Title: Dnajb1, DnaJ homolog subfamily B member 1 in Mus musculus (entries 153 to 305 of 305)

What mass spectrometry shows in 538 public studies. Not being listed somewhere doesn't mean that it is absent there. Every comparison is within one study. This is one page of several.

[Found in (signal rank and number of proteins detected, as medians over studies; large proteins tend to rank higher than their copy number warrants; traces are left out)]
  nucleus accumbens — rank 2100 of 5400 (1 study)
  astrocytes — rank 2400 of 6800 (2 studies, 2100 to 2700)
  peritoneal macrophages — rank 2400 of 6800 (1 study)
  primary myoblasts — rank 2300 of 6000 (1 study)
  lung — rank 2300 of 6000 (16 studies, middle half 2100 to 2600)
  calvaria — rank 2000 of 4600 (1 study)
  embryo — rank 2100 of 5400 (2 studies, 1700 to 2600)
  small intestine — rank 2300 of 6000 (2 studies, 1700 to 2800)
  striatum — rank 2200 of 5700 (7 studies, 1700 to 3100)
  neural stem cells — rank 1900 of 4000 (3 studies, 1200 to 2700)
  AML cells — rank 2200 of 5600 (1 study)
  full-grown oocytes — rank 1700 of 3200 (2 studies, 1200 to 2200)
  cancer-associated fibroblasts — rank 2200 of 5500 (1 study)
  lens fiber cells — rank 1400 of 2300 (1 study)
  gastruloids — rank 2100 of 5000 (1 study)
  kidney medullary cells — rank 1900 of 4200 (1 study)
  frontal cortex — rank 2200 of 5400 (2 studies, 1700 to 2600)
  hematopoietic stem cells — rank 2100 of 5100 (2 studies, 1100 to 3200)
  KP-1 cells — rank 1800 of 3600 (1 study)
  BV-2 cells — rank 2400 of 6200 (3 studies, 1900 to 2400)
  RAW264.7 cells — rank 2200 of 5100 (4 studies, 1800 to 3100)
  bEnd.3 cells — rank 2200 of 5300 (2 studies, 2200 to 2300)
  hippocampus — rank 2100 of 4900 (29 studies, middle half 1800 to 2700)
  gastric epithelial cells — rank 2000 of 4400 (1 study)
  sperm — rank 2100 of 4600 (2 studies, 1500 to 2700)
  saliva — rank 1600 of 2700 (1 study)
  cecum — rank 2000 of 4200 (1 study)
  N9 microglia — rank 2500 of 6300 (1 study)
  LM3 cells — rank 2400 of 5800 (1 study)
  immortalized macrophages — rank 2200 of 4900 (1 study)
  Paneth cells (Mus musculus with Salmonella enterica) — rank 2200 of 4600 (1 study)
  oocytes and preimplantation embryos — rank 1600 of 2600 (1 study)
  AML12 cells — rank 2100 of 4100 (3 studies, 2000 to 2300)
  2-cell embryo — rank 1500 of 2200 (1 study)
  ovary — rank 2700 of 6900 (2 studies, 1900 to 3500)
  cultured microglia — rank 2700 of 7000 (1 study)
  kidney — rank 2600 of 6300 (12 studies, middle half 2300 to 3600)
  inhibitory forebrain neurons — rank 2000 of 3800 (1 study)
  brain endothelial cells — rank 2400 of 5500 (3 studies, 2200 to 2500)
  Paneth cells — rank 2200 of 4600 (1 study)
  skeletal muscle — rank 2700 of 6500 (3 studies, 1400 to 3000)
  heart left ventricle — rank 2400 of 5100 (2 studies, 2300 to 2500)
  bone marrow neutrophils — rank 2100 of 4000 (3 studies, 2000 to 2300)
  glomerulus — rank 2400 of 5100 (4 studies, 1100 to 3800)
  cortical neurons — rank 2600 of 6000 (5 studies, 620 to 4200)
  cortical cultures — rank 2200 of 4200 (1 study)
  forepaw — rank 2000 of 3500 (1 study)
  peritoneal exudate cells — rank 2400 of 4700 (1 study)
  pericytes — rank 2500 of 5000 (1 study)
  primary hepatocytes — rank 2500 of 4900 (2 studies, 2100 to 2800)
  spinal cord — rank 2100 of 3500 (3 studies, 2000 to 2300)
  Hoxb8-FL cells — rank 1800 of 2600 (1 study)
  liver — rank 2600 of 5600 (54 studies, middle half 2200 to 3100)
  hypothalamus — rank 2800 of 6300 (5 studies, 1200 to 3400)
  muscle — rank 2100 of 3500 (2 studies)
  kidney glomerulus — rank 3300 of 8800 (1 study)
  diaphragm — rank 2800 of 6100 (1 study)
  back skin — rank 2100 of 3600 (1 study)
  epididymal white adipose tissue — rank 2700 of 5500 (4 studies, 1900 to 3100)
  pancreas — rank 3100 of 7400 (2 studies, 2000 to 4300)
  subcutaneous white adipose tissue — rank 2900 of 6100 (3 studies, 2500 to 3200)
  calvarial osteoblasts — rank 2600 of 4800 (1 study)
  visceral adipose tissue — rank 2900 of 6300 (2 studies, 1700 to 4100)
  peritoneal mast cells — rank 2500 of 4700 (1 study)
  primary neurons — rank 3600 of 9200 (1 study)
  cortical cultures (Mus musculus with Human alphaherpesvirus 1) — rank 2400 of 4100 (1 study)
  fetal liver HSPCs — rank 2300 of 3800 (1 study)
  quadriceps muscle — rank 2400 of 4000 (1 study)
  proximal colon — rank 2900 of 5900 (1 study)
  3T3-L1 adipocytes — rank 2100 of 3000 (1 study)
  distal colon — rank 3000 of 6000 (1 study)
  lung neutrophils — rank 2400 of 3800 (1 study)
  granulosa cells — rank 2200 of 3200 (1 study)
  Hoxb8-derived neutrophils — rank 2400 of 3900 (1 study)
  colon epithelium (Mus musculus with Citrobacter rodentium) — rank 3100 of 6300 (1 study)
  sublingual gland — rank 2500 of 3900 (1 study)
  gonadal white adipocytes — rank 3500 of 7600 (1 study)
  brown adipose tissue — rank 2900 of 5300 (6 studies, 1800 to 3800)
  colon (Mus musculus with Citrobacter rodentium) — rank 2800 of 4700 (1 study)
  IMG microglial cells — rank 3600 of 7700 (2 studies, 3500 to 3600)
  adipose tissue — rank 3300 of 6500 (1 study)
  aorta — rank 2800 of 4800 (1 study)
  MIN6 cells — rank 3700 of 8300 (1 study)
  cortico-hippocampal neurons — rank 2500 of 3800 (1 study)
  ileum — rank 3200 of 6100 (1 study)
  heart — rank 2900 of 4800 (7 studies, 1900 to 3400)
  small intestine epithelium — rank 2700 of 4200 (2 studies, 2400 to 3000)
  corpus callosum — rank 2900 of 5100 (2 studies, 2600 to 3200)
  submandibular gland — rank 2600 of 3900 (1 study)
  right atrium — rank 3100 of 5500 (1 study)
  hepatocytes — rank 3400 of 6600 (3 studies, 2100 to 4100)
  left atrium — rank 3100 of 5500 (1 study)
  hippocampal CA pyramidal cell layer — rank 2600 of 3800 (1 study)
  hippocampal neurons — rank 3600 of 7300 (2 studies, 3200 to 4000)
  spinal cord macrophages — rank 3900 of 8400 (1 study)
  cortex — rank 2800 of 4200 (3 studies, 1500 to 4000)
  subcutaneous adipose tissue — rank 4100 of 8700 (1 study)
  kidney tubules — rank 3600 of 6100 (2 studies, 3500 to 3600)
  cortical neurons (Mus musculus with West Nile virus) — rank 3300 of 4800 (1 study)
  left ventricle — rank 3300 of 4900 (1 study)
  right ventricle — rank 3400 of 5100 (1 study)
  pancreatic epithelial cells — rank 3600 of 5400 (1 study)
  mini-oocytes — rank 4100 of 6000 (1 study)

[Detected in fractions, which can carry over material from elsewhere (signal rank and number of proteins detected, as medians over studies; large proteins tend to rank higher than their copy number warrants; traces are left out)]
  blood plasma, extracellular vesicles — rank 130 of 1500 (1 study)
  bone marrow-derived dendritic cells, phagosomes — rank 390 of 2300 (1 study)
  Engelbreth-Holm-Swarm sarcoma, extracellular matrix — rank 400 of 1600 (1 study)
  liver, pericentric heterochromatin — rank 460 of 2100 (1 study)
  C2C12 cells, cytoplasm — rank 1200 of 6900 (1 study)
  epiblast stem cells, chromatin — rank 1100 of 4000 (1 study)
  bone marrow, cytoplasm — rank 1600 of 7300 (1 study)
  cerebral cortex, synaptoneurosomes — rank 2100 of 8600 (1 study)
  embryonic stem cells, chromatin — rank 2100 of 7900 (1 study)
  striatum, synaptosomes — rank 2200 of 7800 (1 study)
  brain microvessels, microvascular fragments — rank 2500 of 9100 (1 study)

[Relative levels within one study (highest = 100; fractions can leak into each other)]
  thymus 100, spleen 30, lung 15
  spleen 100, bone marrow 90, brain 67, small intestine 63, down to skeletal muscle 19
  paw skin 100, dorsal spinal cord 61, dorsal root ganglion 49, sciatic nerve 28
  fractions of neural stem cells: whole 100, cytosol 87, nucleus 40
  fractions of 4T1 cells: small extracellular vesicles 100, blebbisomes 90, large extracellular vesicles 88, 2800 g pellet 56, down to motile vesicles 28

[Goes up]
  heterozygous Chchd10 mutant knock-in vs wild type — heart tissue of mice — 1.4× (n=4)
  AAV wild-type Rbm20 vs PBS, in wild-type mice — hearts of mice — 1.5× (n=4)
  6-AN/Cys@ZIF-8 (24 h) vs untreated — mouse Hepa1-6 hepatoma cells — 2× (n=4)
  sepsis-associated acute kidney injury vs sepsis without kidney injury, both 24 h after LPS — kidney of adult male C57BL/6 mice — 1.5× (n=6)
  ethanol vs untreated, in wild-type cells — mouse kidney medullary (KM) cells — 1.9× (n=3)
  Ndufs4 knockout vs non-targeting control — allograft tumors of mouse melanoma cells grown in C57BL/6 mice — 1.5× (n=4)
  postnatal day 5 vs day 2 — oocytes isolated from mouse ovaries — 3.9× (n=6)
  postnatal day 21 vs day 15 — oocytes isolated from mouse ovaries — 2× (n=6)
  IFN-γ activation vs resting — phagosomes isolated from RAW264.7 mouse macrophages — 2.2× (n=3)
  Ube2h conditional knockout vs wild type — sorted blood reticulocytes of mice — 1.3× (n=3)
  chronic hypoxia vs standard chow diet (normoxia) — right ventricle of adult mice — 1.6× (n=4)

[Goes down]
  Compound 27 Elovl1 inhibitor (7 days) vs vehicle — membrane fraction of bone marrow cells from INR leukemic mice co-cultured with bone marrow endothelial cells — 1.6× (n=3)
  CD3/CD28 stimulation for 48 h vs not stimulated, Foxk1 knockout — CD8+ T cells from wild-type mice — 1.8× (n=4)
  72 h of epiblast-like cell induction vs untreated — mouse embryonic stem cells (E14TG2a) differentiated towards epiblast-like cells — 1.5× (n=4)
  serum/LIF steady state vs 2iL ground state — mouse E14Tg2a embryonic stem cells — 1.9× (n=3)
  2iL to serum/LIF for 3 days vs 2iL — mouse E14Tg2a embryonic stem cells — 1.7× (n=3)
  2iL to serum/LIF for 7 days vs 2iL — mouse E14Tg2a embryonic stem cells — 1.6× (n=3)
  day 4 neutrophils vs day 0 progenitors, control cells — neutrophils differentiated from mouse Hoxb8 cells for 4 days vs mouse Hoxb8 cell-derived progenitors, before differentiation — 1.6× (n=3)
  K6W-Ub transgenic vs wild type, at postnatal day 1 — whole lenses of postnatal day 1 C57BL/6J mice — 1.5× (n=3)
  liver-specific Lonp1 knockout vs wild type — liver of mice — 1.5× (n=3)
  4F mini-oocytes (day 21) vs in vivo fully grown oocytes — oocyte-like cells (mini-oocytes) induced in culture from mouse embryonic stem cells vs fully grown oocytes collected from ovaries of mice — 3.5× (n=3)
  valinomycin vs vehicle — mouse NIH-3T3 fibroblasts — 6.7× (n=3)
  postnatal day 15 vs day 10 — oocytes isolated from mouse ovaries — 1.6× (n=6)
  IL-4 (48 h) vs untreated — mouse RAW264.7 macrophage cell line — 2.2× (n=3, technical repeats)
  4 weeks vs 1 week of age — spleen of C57BL/6J mice — 1.5× (n=10)

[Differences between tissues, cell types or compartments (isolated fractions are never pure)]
  MoVes vs small EVs — extracellular vesicles from mouse 4T1 breast cancer cells — 3.2× lower (n=3)
  MoVes vs large EVs — extracellular vesicles from mouse 4T1 breast cancer cells — 3.5× lower (n=3)
  cerebellum vs hippocampus, males — Mus musculus synaptic membranes — 1.8× lower (n=4)
  kidney vs brain — Mus musculus — 1.4× lower (n=2)
  nucleus vs whole cell input — mouse neural stem cells — 2.3× lower (n=4)
  nucleus vs cytosol — mouse neural stem cells — 2.1× lower (n=4)
  exosomes vs parental cell lysate — Mus musculus T-cell blasts — 2.2× lower (n=3)
  thymus vs spleen — Mus musculus — 2.8× higher (n=3)

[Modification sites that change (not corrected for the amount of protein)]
  S16 phosphorylation (Q9QYJ3): pilocarpine-induced status epilepticus vs mock treatment, both 24 h after, diazepam given to both — hippocampus of adult male C57BL/6N mice — 1.4× higher (n=4)